# tap1 (Antigen peptide transporter 1) in Danio rerio

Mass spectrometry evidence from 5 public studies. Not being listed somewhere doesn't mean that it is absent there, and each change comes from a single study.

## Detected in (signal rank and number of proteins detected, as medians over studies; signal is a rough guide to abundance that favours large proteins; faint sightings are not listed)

- gastrointestinal tract	no. 530 of 1700 (1 study)
- atrium	no. 2100 of 5300 (1 study)
- sperm	no. 2100 of 4700 (1 study)
- ventricle	no. 2200 of 5000 (1 study)
- PAC2 cells	no. 2900 of 6400 (1 study)
- liver	no. 2700 of 5200 (1 study)